Title: Homo sapiens UQCRFS1 (Cytochrome b-c1 complex subunit Rieske, mitochondrial) [P47985] (entries 1 to 233 of 700)

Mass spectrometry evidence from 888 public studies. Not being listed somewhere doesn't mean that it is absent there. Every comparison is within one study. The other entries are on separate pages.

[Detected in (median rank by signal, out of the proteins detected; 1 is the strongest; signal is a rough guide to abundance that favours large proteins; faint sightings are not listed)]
- induced hepatocytes	rank 54 of 5900 (1 study)
- interventricular septum	rank 73 of 5400 (1 study)
- kidney tubules	rank 74 of 5000 (1 study)
- heart left ventricle	rank 92 of 4300 (4 studies, 78 to 1600)
- colon goblet cells	rank 120 of 6800 (1 study)
- left ventricle	rank 120 of 5000 (5 studies, 69 to 150)
- motor cortex	rank 90 of 3000 (1 study)
- skeletal muscle fibers	rank 78 of 1800 (5 studies, 53 to 100)
- occipital artery	rank 120 of 4200 (1 study)
- myocardium	rank 100 of 2800 (1 study)
- SK-MEL-2 cells	rank 150 of 6600 (1 study)
- type 1 skeletal muscle fibers	rank 84 of 1900 (1 study)
- left ventricle myocardium	rank 87 of 1800 (2 studies, 86 to 88)
- NCI-H660 cells	rank 200 of 9500 (1 study)
- olfactory bulb	rank 120 of 3300 (1 study)
- brainstem	rank 140 of 4000 (1 study)
- iPSC-derived cardioids	rank 150 of 4600 (1 study)
- type 2 skeletal muscle fibers	rank 100 of 1900 (1 study)
- colon organoids	rank 220 of 7500 (1 study)
- heart	rank 140 of 3100 (4 studies, 100 to 190)
- transplanted colon organoids	rank 180 of 4700 (1 study)
- substantia nigra	rank 190 of 4800 (3 studies, 170 to 400)
- bone marrow plasma cells	rank 170 of 3900 (1 study)
- Merkel cell carcinoma xenograft tumor (Homo sapiens with Mus musculus)	rank 290 of 11000 (1 study)
- left atrium	rank 200 of 5300 (1 study)
- cerebral cortex	rank 230 of 6100 (2 studies, 180 to 280)
- muscle-tendon tissue	rank 160 of 3000 (1 study)
- temporal artery	rank 200 of 4200 (1 study)
- sensorimotor cortex	rank 180 of 3200 (1 study)
- patient-derived tumoroids	rank 270 of 6600 (1 study)
- intestine	rank 180 of 2600 (1 study)
- occipital cortex	rank 210 of 3800 (1 study)
- H460 cells	rank 290 of 6500 (1 study)
- skeletal muscle	rank 170 of 2200 (15 studies, middle half 120 to 230)
- colorectal adenoma	rank 270 of 5200 (2 studies, 230 to 310)
- T-REx-293 cells	rank 350 of 8900 (1 study)
- primary hepatocytes	rank 280 of 5400 (2 studies)
- Purkinje cells	rank 220 of 3400 (1 study)
- intestinal organoid monolayers (Homo sapiens with microbial community)	rank 310 of 6300 (1 study)
- MEG-01 cells	rank 330 of 7300 (2 studies, 150 to 510)
- jejunal enterocytes	rank 330 of 6200 (1 study)
- middle temporal gyrus	rank 240 of 3200 (1 study)
- entorhinal cortex	rank 290 of 4800 (1 study)
- bile duct	rank 290 of 4600 (1 study)
- cardiac organoids	rank 310 of 5000 (2 studies, 190 to 430)
- endothelial colony forming cells	rank 420 of 8300 (1 study)
- leukemic stem/progenitor cells	rank 410 of 7800 (1 study)
- EBC-1 cells	rank 400 of 7100 (1 study)
- MCF10A cells	rank 380 of 6300 (7 studies, 140 to 2000)
- right atrium	rank 350 of 5200 (2 studies, 180 to 520)
- mobilized peripheral blood CD34+ cells	rank 440 of 8300 (1 study)
- skin tumor	rank 400 of 6500 (1 study)
- temporal cortex	rank 350 of 4800 (2 studies, 320 to 370)
- adrenal gland	rank 400 of 6300 (3 studies, 240 to 830)
- pancreas	rank 380 of 5400 (4 studies, 310 to 600)
- kidney organoids	rank 310 of 3500 (1 study)
- 22Rv1 cells	rank 370 of 4900 (7 studies, 110 to 1200)
- SW1463 cells	rank 490 of 8600 (1 study)
- IMR-90 cells	rank 470 of 7500 (1 study)
- cultured breast cell line	rank 460 of 6900 (1 study)
- cerebellum	rank 330 of 3500 (4 studies, 79 to 620)
- prefrontal cortex	rank 410 of 5000 (2 studies, 240 to 580)
- H1299 cells	rank 500 of 7300 (3 studies, 490 to 1600)
- SCC-25 cells	rank 340 of 3300 (1 study)
- naive B cells	rank 250 of 1800 (1 study)
- hippocampal graft (Homo sapiens with Mus musculus)	rank 520 of 7600 (1 study)
- jejunal mucosa	rank 480 of 6400 (1 study)
- differentiated neural progenitor cells	rank 460 of 5900 (1 study)
- OV231 cells	rank 510 of 7200 (1 study)
- KURAMOCHI cells	rank 440 of 5100 (1 study)
- prostate cancer cells	rank 570 of 8400 (2 studies, 520 to 630)
- colorectal tumor	rank 560 of 8000 (2 studies, 480 to 650)
- rectal cancer	rank 400 of 4000 (1 study)
- iPSC-derived macrophages	rank 460 of 5300 (3 studies, 430 to 730)
- iPSC-derived cardiomyocytes	rank 510 of 6200 (5 studies, 350 to 700)
- premotor cortex	rank 400 of 3700 (1 study)
- cultured adipocytes	rank 500 of 6000 (1 study)
- A2780 cells	rank 570 of 7300 (3 studies, 450 to 670)
- NCI-H2030 cells	rank 530 of 6200 (1 study)
- KM12C cells	rank 560 of 6800 (1 study)
- kidney	rank 380 of 3200 (4 studies, 250 to 610)
- subcutaneous adipose tissue	rank 470 of 4800 (2 studies, 350 to 590)
- adrenal medulla	rank 340 of 2400 (1 study)
- pancreatic islets	rank 530 of 5800 (2 studies, 420 to 640)
- brain	rank 460 of 4300 (4 studies, 320 to 1700)
- anterior lens capsule	rank 520 of 5500 (1 study)
- JHOC-5 cells	rank 580 of 6900 (2 studies, 570 to 580)
- K562 cells	rank 580 of 6900 (17 studies, middle half 520 to 1100)
- soleus muscle	rank 480 of 4700 (2 studies, 72 to 890)
- lung endothelial cells	rank 660 of 8500 (1 study)
- EA.hy926 cells	rank 640 of 7900 (2 studies, 620 to 660)
- proximal tubular epithelial cells	rank 580 of 6400 (1 study)
- HSC-6 cells	rank 420 of 3200 (1 study)
- colorectal cancer organoids	rank 580 of 6200 (3 studies, 280 to 1300)
- retina	rank 470 of 4100 (2 studies, 310 to 640)
- breast tumor	rank 500 of 4600 (5 studies, 490 to 1100)
- OMM2.3 cells	rank 430 of 3300 (1 study)
- temporal lobe	rank 460 of 3800 (1 study)
- skull	rank 540 of 5100 (1 study)
- DKFZ-BT66 cells	rank 570 of 5700 (1 study)
- myotubes	rank 520 of 4800 (1 study)
- Ramos cells	rank 560 of 5500 (4 studies, 380 to 1500)
- brain parenchyma	rank 180 of 570 (1 study)
- iPSC-derived astrocytes	rank 630 of 6900 (3 studies, 200 to 4500)
- SK-BR-3 cells	rank 590 of 5700 (2 studies, 330 to 840)
- 3D bone model	rank 450 of 3300 (1 study)
- BT12 cells	rank 380 of 2400 (1 study)
- peripheral blood mononuclear cells	rank 480 of 3700 (2 studies, 430 to 530)
- KM12SM cells	rank 640 of 6700 (1 study)
- HEL cells	rank 580 of 5500 (1 study)
- A549 cells (Homo sapiens with Influenza A virus)	rank 720 of 8600 (3 studies, 520 to 770)
- kidney endothelial cells	rank 720 of 8500 (1 study)
- LGG275 astrocytoma cells	rank 570 of 5300 (1 study)
- liver endothelial cells	rank 720 of 8400 (1 study)
- brain endothelial cells	rank 740 of 8500 (1 study)
- parietal cortex	rank 490 of 3700 (1 study)
- dentate gyrus	rank 560 of 4900 (1 study)
- aortic endothelial cells	rank 750 of 8600 (1 study)
- liver	rank 560 of 4700 (16 studies, middle half 440 to 700)
- prostate cancer organoids	rank 690 of 7100 (1 study)
- OVSAHO cells	rank 580 of 5000 (1 study)
- MM.1S cells	rank 610 of 5400 (3 studies, 550 to 620)
- PEO1 cells	rank 660 of 6300 (1 study)
- placental villi (Homo sapiens with Zika virus)	rank 470 of 3200 (1 study)
- B cells	rank 410 of 2400 (2 studies, 290 to 520)
- hippocampus	rank 580 of 4800 (3 studies, 510 to 1300)
- cardiac endothelial cells	rank 770 of 8400 (1 study)
- intermediate monocytes	rank 540 of 4100 (1 study)
- AMO-1 cells	rank 620 of 5300 (1 study)
- U251 cells	rank 650 of 5700 (2 studies, 620 to 670)
- LUHMES cells	rank 590 of 4700 (2 studies, 540 to 640)
- colon	rank 520 of 3600 (6 studies, 150 to 1200)
- sperm	rank 480 of 3100 (4 studies, 280 to 1100)
- frontal cortex	rank 550 of 3900 (4 studies, 350 to 1600)
- VCaP cells	rank 740 of 7100 (1 study)
- trophectoderm-like cells	rank 820 of 8600 (1 study)
- kidney cortex	rank 700 of 6200 (1 study)
- CD4+ T cells	rank 790 of 7700 (3 studies, 540 to 860)
- MUTZ-3 cells	rank 580 of 4200 (1 study)
- placental villi	rank 520 of 3200 (1 study)
- Huh7 cells	rank 770 of 7300 (10 studies, middle half 450 to 1500)
- LPS141 cells	rank 740 of 6600 (1 study)
- iPSC-derived microglia	rank 740 of 6500 (3 studies, 390 to 880)
- melanoma	rank 790 of 7300 (3 studies, 740 to 2900)
- A375R cells	rank 700 of 5600 (1 study)
- acute myeloid leukemia cells	rank 610 of 4300 (1 study)
- tumor-associated macrophages	rank 640 of 4700 (2 studies, 130 to 1200)
- vertebra	rank 720 of 5700 (1 study)
- pluripotent stem cells	rank 720 of 5600 (1 study)
- jejunal enteroids	rank 790 of 6700 (1 study)
- iris	rank 510 of 2800 (1 study)
- blood outgrowth endothelial cells	rank 880 of 8300 (1 study)
- MCF-7 cells	rank 690 of 5000 (19 studies, middle half 470 to 1200)
- olfactory mucosa	rank 560 of 3300 (1 study)
- HepG2 cells	rank 820 of 7000 (14 studies, middle half 640 to 1200)
- LP-1 cells	rank 890 of 8100 (1 study)
- cardiac microtissue	rank 570 of 3300 (1 study)
- A549 cells	rank 820 of 6900 (19 studies, middle half 630 to 1500)
- spleen	rank 570 of 3200 (1 study)
- adipocytes	rank 610 of 3700 (2 studies, 330 to 890)
- RPMI-8226 cells	rank 670 of 4500 (2 studies, 610 to 740)
- pericytes	rank 810 of 6500 (1 study)
- ovarian tumor	rank 960 of 8900 (1 study)
- monocyte-derived macrophages	rank 720 of 5000 (6 studies, 210 to 900)
- IGROV1 cells	rank 740 of 5200 (1 study)
- CD8+ CAR-T cells	rank 820 of 6400 (1 study)
- brain microvascular endothelial cells	rank 720 of 4900 (5 studies, 640 to 1100)
- BT40 cells	rank 700 of 4600 (1 study)
- HEK293 cells	rank 840 of 6600 (24 studies, middle half 450 to 1300)
- CD4+ CAR-T cells	rank 740 of 5100 (1 study)
- AGS cells	rank 760 of 5300 (3 studies, 660 to 930)
- tonsil	rank 490 of 2200 (1 study)
- HD-MB03 cells	rank 690 of 4300 (2 studies, 200 to 1200)
- LNCaP cells	rank 740 of 5000 (6 studies, 360 to 960)
- tubulointerstitium	rank 380 of 1300 (1 study)
- cholangiocytes	rank 920 of 7500 (1 study)
- pancreatic neuroendocrine neoplasm	rank 880 of 7000 (1 study)
- QBI-293 cells	rank 890 of 7000 (1 study)
- CaOV3 cells	rank 760 of 5000 (1 study)
- white matter	rank 640 of 3600 (3 studies, 610 to 1100)
- iPSC-derived cardiomyocyte differentiation culture	rank 700 of 4400 (1 study)
- Huh7 xenograft tumor (Homo sapiens with Mus musculus)	rank 710 of 4400 (1 study)
- keratinocytes	rank 710 of 4400 (2 studies, 460 to 960)
- astrocytes (Homo sapiens with Human immunodeficiency virus 1 with Severe acute respiratory syndrome coronavirus 2)	rank 800 of 5600 (1 study)
- neural stem cells	rank 990 of 8400 (2 studies, 390 to 1600)
- HEK293T cells (Homo sapiens with Severe acute respiratory syndrome coronavirus 2)	rank 790 of 5200 (1 study)
- MV4-11 cells	rank 810 of 5500 (4 studies, 620 to 2400)
- SF188 cells	rank 580 of 2800 (1 study)
- H441 cells	rank 960 of 7600 (3 studies, 570 to 1000)
- MIA PaCa-2 cells	rank 830 of 5600 (6 studies, 530 to 1100)
- MFM223 and MDA-MB-231 cells	rank 930 of 6900 (1 study)
- DKFZ-BT40 cells	rank 840 of 5600 (1 study)
- LS174T cells	rank 870 of 6000 (1 study)
- HCT-15 cells	rank 860 of 5900 (2 studies, 330 to 1400)
- fibroblasts (Homo sapiens with Human betaherpesvirus 5)	rank 930 of 6900 (1 study)
- liver spheroids	rank 430 of 1500 (1 study)
- Capan-2 cells	rank 790 of 4900 (1 study)
- N/TERT-1 keratinocytes	rank 940 of 6900 (1 study)
- KM12 cells	rank 930 of 6700 (1 study)
- tumor pericytes	rank 850 of 5600 (1 study)
- HPAF-II cells	rank 800 of 4900 (1 study)
- pancreatic cancer cells	rank 900 of 6300 (3 studies, 210 to 1900)
- Burkitt lymphoma tumor	rank 800 of 4900 (1 study)
- pericytes (Homo sapiens with Severe acute respiratory syndrome coronavirus 2)	rank 930 of 6500 (1 study)
- DU145 cells	rank 910 of 6200 (2 studies, 480 to 1300)
- THP-1 macrophages	rank 810 of 4900 (7 studies, 310 to 2600)
- HT-1080 cells	rank 1100 of 8500 (2 studies, 1000 to 1200)
- bone marrow stromal stem cells	rank 710 of 3700 (1 study)
- aortic smooth muscle cells	rank 850 of 5300 (1 study)
- platelets	rank 700 of 3500 (4 studies, 610 to 1100)
- induced pluripotent stem cells	rank 1000 of 7500 (12 studies, middle half 640 to 1800)
- MKN45 cells	rank 590 of 2400 (1 study)
- A549 cells (Homo sapiens with Human adenovirus C serotype 5)	rank 890 of 5600 (1 study)
- Huh1 cells	rank 920 of 5900 (2 studies, 660 to 1200)
- HMy2.C1R cells	rank 1100 of 7700 (1 study)
- pancreatic duct-like organoids	rank 860 of 5200 (2 studies, 420 to 1300)
- CD8+ T cells	rank 600 of 2500 (2 studies, 310 to 890)
- T cells	rank 800 of 4400 (5 studies, 380 to 1100)
- astrocytes (Homo sapiens with Severe acute respiratory syndrome coronavirus 2)	rank 900 of 5600 (1 study)
- THP-1 cells	rank 830 of 4600 (12 studies, middle half 780 to 1200)
- CD34+ hematopoietic stem/progenitor cells	rank 1000 of 7000 (1 study)
- nasal mucosa	rank 770 of 4000 (1 study)
- HGEK-16 gingival keratinocytes	rank 680 of 3100 (1 study)
- stem cell-derived islets	rank 850 of 4700 (1 study)
- NUGC-4 cells	rank 600 of 2300 (1 study)
- HEK293T cells	rank 990 of 6300 (28 studies, middle half 630 to 1600)
- HBLAK cells	rank 620 of 2400 (1 study)
- OPM-2 cells	rank 1100 of 8100 (1 study)
- Ewing sarcoma xenograft tumors (Homo sapiens with Mus musculus)	rank 940 of 5600 (1 study)
- OKF6/TERT1 cells	rank 810 of 4100 (1 study)
- hESC-derived organoids	rank 1100 of 7200 (1 study)
- MelJuSo cells	rank 1000 of 6700 (1 study)
- RT-112 cells	rank 640 of 2600 (1 study)